# Schizosaccharomyces pombe ade4 (Amidophosphoribosyltransferase) [P41390]

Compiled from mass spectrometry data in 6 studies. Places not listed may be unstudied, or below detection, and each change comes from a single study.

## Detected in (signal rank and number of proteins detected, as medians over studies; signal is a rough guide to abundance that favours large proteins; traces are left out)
* cultured cells: no. 520 of 1800 (4 studies, 420 to 740)

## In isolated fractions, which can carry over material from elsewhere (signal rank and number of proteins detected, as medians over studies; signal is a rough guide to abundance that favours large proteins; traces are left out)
* cultured cells, culture medium: no. 530 of 2800 (1 study)

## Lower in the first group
* phosphate-free medium for 12 h vs before starvation [Schizosaccharomyces pombe whole-cell lysates]: 1.4-fold
* phosphate-free medium for 24 h vs before starvation [Schizosaccharomyces pombe whole-cell lysates]: 1.5-fold
* phosphate starvation for 12 h vs phosphate-replete medium [culture medium of Schizosaccharomyces pombe cells grown in defined synthetic medium for 12 h]: 1.5-fold (n=3)